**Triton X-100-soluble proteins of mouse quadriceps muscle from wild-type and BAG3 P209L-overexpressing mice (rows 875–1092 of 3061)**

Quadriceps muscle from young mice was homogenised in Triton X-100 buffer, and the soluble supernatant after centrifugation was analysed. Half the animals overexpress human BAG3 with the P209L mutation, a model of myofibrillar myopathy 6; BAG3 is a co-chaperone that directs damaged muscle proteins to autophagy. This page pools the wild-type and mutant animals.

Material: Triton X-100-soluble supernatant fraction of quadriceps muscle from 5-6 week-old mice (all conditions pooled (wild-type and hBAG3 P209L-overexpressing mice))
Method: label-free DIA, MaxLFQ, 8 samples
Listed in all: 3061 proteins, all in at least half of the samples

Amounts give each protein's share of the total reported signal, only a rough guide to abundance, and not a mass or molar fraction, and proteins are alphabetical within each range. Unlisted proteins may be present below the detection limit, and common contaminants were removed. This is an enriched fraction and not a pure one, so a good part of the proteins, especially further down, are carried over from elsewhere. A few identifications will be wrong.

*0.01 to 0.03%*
Gene,Accession,Name,Known location
Abcf2,Q99LE6,ATP-binding cassette sub-family F member 2,
Aco1,P28271,Cytoplasmic aconitate hydratase,cytoplasm and cytosol
Actr3,Q99JY9,Actin-related protein 3,cytoplasm and cytoskeleton
Acyp1,P56376,Acylphosphatase-1,
Adprh,P54923,ADP-ribosylhydrolase ARH1,
Akr1a1,Q9JII6,Aldo-keto reductase family 1 member A1,cytoplasm and cytosol
Akr1b10,G5E895,"Aldo-keto reductase family 1, member B10 (aldose reductase)",
Aldh1a1,P24549,Aldehyde dehydrogenase 1A1,cytoplasm and cytosol
Ank3,G5E8K5,Ankyrin-3,cytoplasm and cytoskeleton
Arpc5,Q9CPW4,Actin-related protein 2/3 complex subunit 5,cytoplasm and cytoskeleton
Arpc5l,Q9D898,Actin-related protein 2/3 complex subunit 5-like protein,cytoplasm and cytoskeleton
As3mt,Q91WU5,Arsenite methyltransferase,cytoplasm and cytosol
Aspn,Q99MQ4,Asporin,secreted and extracellular space
B2m,P01887,Beta-2-microglobulin,secreted
Bcam,Q9R069,Basal cell adhesion molecule,cell membrane
Bcl2l13,P59017,Bcl-2-like protein 13,mitochondrion
Blmh,Q8R016,Bleomycin hydrolase,cytoplasm and cytoplasmic granule
Bzw1,Q9CQC6,eIF5-mimic protein 2,
Cab39,Q06138,Calcium-binding protein 39,cytoplasm
Camk2b,P28652,Calcium/calmodulin-dependent protein kinase type II subunit beta,cytoplasm and cytoskeleton
Capg,P24452,Macrophage-capping protein,nucleus and cytoplasm
Capza2,P47754,F-actin-capping protein subunit alpha-2,
Cast,P51125,Calpastatin,
Cat,P24270,Catalase,peroxisome
Cavin3,Q91VJ2,Caveolae-associated protein 3,cytoplasm and cytosol
Cbr4,Q91VT4,3-oxoacyl-[acyl-carrier-protein] reductase,mitochondrion
Cct5,P80316,T-complex protein 1 subunit epsilon,cytoplasm and cytoskeleton
Ces1d,Q8VCT4,Carboxylesterase 1D,endoplasmic reticulum and cytoplasm
Chmp2a,Q9DB34,Charged multivesicular body protein 2a,late endosome membrane and cytoplasm
Chordc1,Q9D1P4,Cysteine and histidine-rich domain-containing protein 1,
Col1a1,P11087,Collagen alpha-1(I) chain,secreted and extracellular space
Col1a2,Q01149,Collagen alpha-2(I) chain,secreted and extracellular space
Col6a3,E9PWQ3,"Collagen, type VI, alpha 3",
Comt,O88587,Catechol O-methyltransferase,cytoplasm and cell membrane
Cops3,O88543,COP9 signalosome complex subunit 3,cytoplasm and nucleus
Cops6,O88545,COP9 signalosome complex subunit 6,cytoplasm and nucleus
Cops8,Q8VBV7,COP9 signalosome complex subunit 8,cytoplasm and nucleus
Coq6,Q8R1S0,"Ubiquinone biosynthesis monooxygenase COQ6, mitochondrial",mitochondrion and Golgi
Csde1,Q91W50,Cold shock domain-containing protein E1,cytoplasm and stress granule
Cst3,P21460,Cystatin-C,secreted
Czib,Q8BHG2,CXXC motif containing zinc binding protein,
Dctn3,Q9Z0Y1,Dynactin subunit 3,cytoplasm and cytoskeleton
Ddt,O35215,D-dopachrome decarboxylase,cytoplasm
Ddx39a/Ddx39b,Q8VDW0,ATP-dependent RNA helicase DDX39A,nucleus and cytoplasm
Ddx39b,Q9Z1N5,Spliceosome RNA helicase Ddx39b,nucleus and cytoplasm
Derl1,Q99J56,Derlin-1,endoplasmic reticulum
Dnaja2,Q9QYJ0,DnaJ homolog subfamily A member 2,membrane
Dnajc11,Q5U458,DnaJ homolog subfamily C member 11,mitochondrion
Dpysl3,Q62188,Dihydropyrimidinase-related protein 3,cytoplasm and cell projection
Dstn,Q9R0P5,Destrin,
Ech1,O35459,"Delta(3,5)-Delta(2,4)-dienoyl-CoA isomerase, mitochondrial",mitochondrion and peroxisome
Eci2,Q9WUR2,Enoyl-CoA delta isomerase 2,mitochondrion and peroxisome
Ecpas,Q6PDI5,Proteasome adapter and scaffold protein ECM29,endoplasmic reticulum and endosome
Eif1/Eif1b,P48024,Eukaryotic translation initiation factor 1,cytoplasm
Eif2a,Q8BJW6,Eukaryotic translation initiation factor 2A,
Eif2s2,Q99L45,Eukaryotic translation initiation factor 2 subunit 2,cytoplasm and cytosol
Eif3a,P23116,Eukaryotic translation initiation factor 3 subunit A,cytoplasm and cytoskeleton
Eif3b,Q8JZQ9,Eukaryotic translation initiation factor 3 subunit B,cytoplasm and stress granule
Eif3c,Q8R1B4,Eukaryotic translation initiation factor 3 subunit C,cytoplasm
Eif3e,P60229,Eukaryotic translation initiation factor 3 subunit E,cytoplasm and nucleus
Eif4a1,P60843,Eukaryotic initiation factor 4A-I,cytoplasm and perinuclear region
Eif5,P59325,Eukaryotic translation initiation factor 5,cytoplasm
Eif6,O55135,Eukaryotic translation initiation factor 6,cytoplasm and nucleus
Emc1,Q8C7X2,ER membrane protein complex subunit 1,endoplasmic reticulum
Endog,O08600,"Endonuclease G, mitochondrial",mitochondrion
Erap1,Q9EQH2,Endoplasmic reticulum aminopeptidase 1,endoplasmic reticulum
Ewsr1,Q61545,RNA-binding protein EWS,nucleus and cytoplasm
F13a1,Q8BH61,Coagulation factor XIII A chain,cytoplasm and secreted
Farsb,Q9WUA2,Phenylalanine--tRNA ligase beta subunit,cytoplasm
Fbln5,Q9WVH9,Fibulin-5,secreted and extracellular space
Fech,P22315,"Ferrochelatase, mitochondrial",mitochondrion
Fgg,Q8VCM7,Fibrinogen gamma chain,secreted
Fth1,P09528,Ferritin heavy chain,cytoplasm and cytoplasmic vesicle
Ganab,Q8BHN3,Neutral alpha-glucosidase AB,endoplasmic reticulum and Golgi
Get3,O54984,ATPase GET3,cytoplasm and endoplasmic reticulum
Gm56451,A0A338P6I9,"Predicted gene, 56451",
Gmpr,Q9DCZ1,GMP reductase 1,
Gna13,P27601,Guanine nucleotide-binding protein subunit alpha-13,membrane and melanosome
Gnai2,P08752,Guanine nucleotide-binding protein G(i) subunit alpha-2,cytoplasm and cytoskeleton
Gnb1/Gnb2,P62874,Guanine nucleotide-binding protein G(I)/G(S)/G(T) subunit beta-1,
Gpx1,P11352,Glutathione peroxidase 1,cytoplasm and mitochondrion
Gstm5,P48774,Glutathione S-transferase Mu 5,cytoplasm
Hectd1,Q69ZR2,E3 ubiquitin-protein ligase HECTD1,
Hmgb1,P63158,High mobility group protein B1,nucleus and cytoplasm
Hsd17b8,P50171,(3R)-3-hydroxyacyl-CoA dehydrogenase,mitochondrion
Hspa1b/Hspa1a,P17879,Heat shock 70 kDa protein 1B,cytoplasm and cytoskeleton
Hspg2,Q05793,Basement membrane-specific heparan sulfate proteoglycan core protein,secreted and extracellular space
Hsph1,Q61699,Heat shock protein 105 kDa,cytoplasm and nucleus
Hyou1,Q9JKR6,Hypoxia up-regulated protein 1,endoplasmic reticulum
Iars2,Q8BIJ6,"Isoleucine--tRNA ligase, mitochondrial",mitochondrion
Ide,Q9JHR7,Insulin-degrading enzyme,cytoplasm and cytosol
Idh1,O88844,Isocitrate dehydrogenase [NADP] cytoplasmic,cytoplasm and cytosol
Ighg3,A0A1Y7VJN6,Immunoglobulin heavy constant gamma 3,
Ilk,O55222,Scaffold protein ILK,cell junction and focal adhesion
Ipo5,Q8BKC5,Importin-5,cytoplasm and nucleus
Kars1,Q99MN1,Lysine--tRNA ligase,cytoplasm and cytosol
Ktn1,Q61595,Kinectin,endoplasmic reticulum
Lman2,Q9DBH5,Vesicular integral-membrane protein VIP36,Golgi
Lmnb1,P14733,Lamin-B1,nucleus
Lmod3,E9QA62,Leiomodin-3,cytoplasm and myofibril
Lrpap1,P55302,Alpha-2-macroglobulin receptor-associated protein,rough endoplasmic reticulum lumen and endoplasmic reticulum
Lrrc47,Q505F5,Leucine-rich repeat-containing protein 47,
Map2k1,P31938,Dual specificity mitogen-activated protein kinase kinase 1,cytoplasm and cytoskeleton
Map2k2,Q63932,Dual specificity mitogen-activated protein kinase kinase 2,cytoplasm and membrane
Mapk12,O08911,Mitogen-activated protein kinase 12,cytoplasm and nucleus
Mccc2,Q3ULD5,"Methylcrotonoyl-CoA carboxylase beta chain, mitochondrial",mitochondrion
Mmut,P16332,"Methylmalonyl-CoA mutase, mitochondrial",mitochondrion and cytoplasm
Mpc2,Q9D023,Mitochondrial pyruvate carrier 2,mitochondrion
Mri1,Q9CQT1,Methylthioribose-1-phosphate isomerase,cytoplasm and nucleus
Mrpl12,Q9DB15,Large ribosomal subunit protein bL12m,mitochondrion
Mtdh,Q80WJ7,Protein LYRIC,endoplasmic reticulum and nucleus
Mtnd5,P03921,NADH-ubiquinone oxidoreductase chain 5,mitochondrion
Ndufa3,Q9CQ91,NADH dehydrogenase [ubiquinone] 1 alpha subcomplex subunit 3,mitochondrion
Nedd4,P46935,E3 ubiquitin-protein ligase NEDD4,cytoplasm and nucleus
Nek7,Q9ES74,Serine/threonine-protein kinase Nek7,nucleus and cytoplasm
Nit2,Q9JHW2,Omega-amidase NIT2,cytoplasm
Nnt,Q61941,"NAD(P) transhydrogenase, mitochondrial",mitochondrion
Nploc4,P60670,Nuclear protein localization protein 4 homolog,cytoplasm and cytosol
Nptn,P97300,Neuroplastin,cell membrane and postsynaptic density
Ociad1,Q9CRD0,OCIA domain-containing protein 1,endosome
Otub1,Q7TQI3,Ubiquitin thioesterase OTUB1,cytoplasm
Pa2g4,P50580,Proliferation-associated protein 2G4,cytoplasm and nucleus
Pafah1b1,P63005,Platelet-activating factor acetylhydrolase IB subunit beta,cytoplasm and cytoskeleton
Paics,Q9DCL9,Bifunctional phosphoribosylaminoimidazole carboxylase/phosphoribosylaminoimidazole succinocarboxamide synthetase,
Pcyox1,Q9CQF9,Prenylcysteine oxidase 1,lysosome
Pdap1,Q3UHX2,28 kDa heat- and acid-stable phosphoprotein,
Pdia4,P08003,Protein disulfide-isomerase A4,endoplasmic reticulum and melanosome
Pdlim1,O70400,PDZ and LIM domain protein 1,cytoplasm and cytoskeleton
Pdpr,Q7TSQ8,"Pyruvate dehydrogenase phosphatase regulatory subunit, mitochondrial",mitochondrion
Pfdn2,O70591,Prefoldin subunit 2,nucleus and cytoplasm
Pfdn4,Q3UWL8,Prefoldin subunit 4,
Pfdn5,Q9WU28,Prefoldin subunit 5,nucleus
Pgam1,Q9DBJ1,Phosphoglycerate mutase 1,
Pgrmc1,O55022,Membrane-associated progesterone receptor component 1,microsome membrane and endoplasmic reticulum
Pgrmc2,Q80UU9,Membrane-associated progesterone receptor component 2,membrane and nucleus
Pkia,P63248,cAMP-dependent protein kinase inhibitor alpha,
Plaa,P27612,Phospholipase A-2-activating protein,nucleus and cytoplasm
Pmpca,Q9DC61,Mitochondrial-processing peptidase subunit alpha,mitochondrion
Ppa2,Q91VM9,"Inorganic pyrophosphatase 2, mitochondrial",mitochondrion
Preb,Q9WUQ2,Guanine nucleotide-exchange factor SEC12,endoplasmic reticulum and nucleus
Prkaa1/Prkaa2,Q5EG47,5'-AMP-activated protein kinase catalytic subunit alpha-1,cytoplasm and nucleus
Prkaa2,Q8BRK8,5'-AMP-activated protein kinase catalytic subunit alpha-2,cytoplasm and nucleus
Prkab2,Q6PAM0,5'-AMP-activated protein kinase subunit beta-2,
Prkcsh,O08795,Glucosidase 2 subunit beta,endoplasmic reticulum
Prmt1,Q9JIF0,Protein arginine N-methyltransferase 1,nucleus and nucleoplasm
Prps1,Q9D7G0,Ribose-phosphate pyrophosphokinase 1,
Prr33,Q8C494,Proline-rich protein 33,
Psma5,Q9Z2U1,Proteasome subunit alpha type-5,cytoplasm and nucleus
Psmb3,Q9R1P1,Proteasome subunit beta type-3,cytoplasm and nucleus
Psmc4,P54775,26S proteasome regulatory subunit 6B,cytoplasm and nucleus
Psmd6,Q99JI4,26S proteasome non-ATPase regulatory subunit 6,
Psmd9,Q9CR00,26S proteasome non-ATPase regulatory subunit 9,
Ptpn11,P35235,Tyrosine-protein phosphatase non-receptor type 11,cytoplasm
Pura,P42669,Transcriptional activator protein Pur-alpha,nucleus
Pygb,Q8CI94,"Glycogen phosphorylase, brain form",
QNG1,G3X8U3,Queuosine 5'-phosphate N-glycosylase/hydrolase,
Rab5c,P35278,Ras-related protein Rab-5C,cell membrane and early endosome membrane
Rala/Ralb,P63321,Ras-related protein Ral-A,cell membrane and cleavage furrow
Rpl10,Q6ZWV3,Large ribosomal subunit protein uL16,cytoplasm
Rpl19,P84099,Large ribosomal subunit protein eL19,cytoplasm
Rpl21,O09167,Large ribosomal subunit protein eL21,cytoplasm and cytosol
Rplp0,P14869,Large ribosomal subunit protein uL10,nucleus and cytoplasm
Rps17,P63276,Small ribosomal subunit protein eS17,cytoplasm and nucleus
Rps2,P25444,Small ribosomal subunit protein uS5,cytoplasm and nucleus
Rps20,P60867,Small ribosomal subunit protein uS10,cytoplasm
Rps5,P97461,Small ribosomal subunit protein uS7,cytoplasm and nucleus
Rsu1,Q01730,Ras suppressor protein 1,
Rtcb,Q99LF4,RNA-splicing ligase RtcB homolog,nucleus and cytoplasm
S100a10,P08207,Protein S100-A10,
S100a11,P50543,Protein S100-A11,cytoplasm and nucleus
Sccpdh,Q8R127,Saccharopine dehydrogenase-like oxidoreductase,
Scp2,P32020,Sterol carrier protein 2,cytoplasm and peroxisome
Serpinf1,P97298,Pigment epithelium-derived factor,secreted and melanosome
Set,Q9EQU5,Protein SET,cytoplasm and cytosol
Sgcb,P82349,Beta-sarcoglycan,cell membrane and sarcolemma
Sh3bgrl,Q9JJU8,Adapter Sh3bgrl,cytoplasm and cytosol
Snd1,Q78PY7,Staphylococcal nuclease domain-containing protein 1,cytoplasm and nucleus
Snx3,O70492,Sorting nexin-3,early endosome and cytoplasmic vesicle
Snx6,Q6P8X1,Sorting nexin-6,early endosome membrane and cytoplasmic vesicle
Spryd4,Q91WK1,SPRY domain-containing protein 4,
Sptbn1,Q62261,"Spectrin beta chain, non-erythrocytic 1",cytoplasm and cytoskeleton
Sspn,Q62147,Sarcospan,cell membrane and sarcolemma
Suox,Q8R086,"Sulfite oxidase, mitochondrial",mitochondrion
Synm,Q70IV5,Synemin,cytoplasm and cytoskeleton
Synpo,Q8CC35,Synaptopodin,cytoplasm and cytoskeleton
Synpo2,Q91YE8,Synaptopodin-2,nucleus and cytoplasm
Tagln,P37804,Transgelin,cytoplasm
Taldo1,Q93092,Transaldolase,nucleus and cytoplasm
Tars1,Q9D0R2,"Threonine--tRNA ligase 1, cytoplasmic",cytoplasm
Tgm2,P21981,Protein-glutamine gamma-glutamyltransferase 2,cytoplasm and cytosol
Timm13,P62075,Mitochondrial import inner membrane translocase subunit Tim13,mitochondrion
Timm44,O35857,Mitochondrial import inner membrane translocase subunit TIM44,mitochondrion
Tln1,P26039,Talin-1,cell projection and ruffle membrane
Tln2,Q71LX4,Talin-2,cytoplasm and cell junction
Tmed9,Q99KF1,Transmembrane emp24 domain-containing protein 9,endoplasmic reticulum and Golgi
Tmem11,Q8BK08,"Transmembrane protein 11, mitochondrial",mitochondrion
Tmem126a,Q9D8Y1,Transmembrane protein 126A,mitochondrion
Tmem182,B2RVY9,Transmembrane protein 182,cell membrane
Tmem38b,Q9DAV9,Trimeric intracellular cation channel type B,endoplasmic reticulum
Tmem43,Q9DBS1,Transmembrane protein 43,endoplasmic reticulum and nucleus
Tmod4,Q9JLH8,Tropomodulin-4,cytoplasm and cytoskeleton
Tmx2,Q9D710,Thioredoxin-related transmembrane protein 2,endoplasmic reticulum and mitochondrion
Tmx4,Q8C0L0,Thioredoxin-related transmembrane protein 4,nucleus and endoplasmic reticulum
Tpd52l2,Q9CYZ2,Tumor protein D54,
Tpm4,Q6IRU2,Tropomyosin alpha-4 chain,cytoplasm and cytoskeleton
Tpp2,Q64514,Tripeptidyl-peptidase 2,cytoplasm and nucleus
Trappc3,O55013,Trafficking protein particle complex subunit 3,Golgi and endoplasmic reticulum
Trdn,E9Q9K5,Triadin,sarcoplasmic reticulum membrane
Tsn,Q62348,Translin,cytoplasm and nucleus
Twf2,Q9Z0P5,Twinfilin-2,cytoplasm and cytoskeleton
Txndc12,Q9CQU0,Thioredoxin domain-containing protein 12,endoplasmic reticulum
Ube2k,P61087,Ubiquitin-conjugating enzyme E2 K,cytoplasm
Ubr4,A2AN08,E3 ubiquitin-protein ligase UBR4,cytoplasm and cytoskeleton
Usp14,Q9JMA1,Ubiquitin carboxyl-terminal hydrolase 14,cytoplasm and cell membrane
Vars1,Q9Z1Q9,Valine--tRNA ligase,
Vps26a,P40336,Vacuolar protein sorting-associated protein 26A,cytoplasm and endosome membrane
Ywhab,Q9CQV8,14-3-3 protein beta/alpha,cytoplasm and melanosome
Ywhah,P68510,14-3-3 protein eta,cytoplasm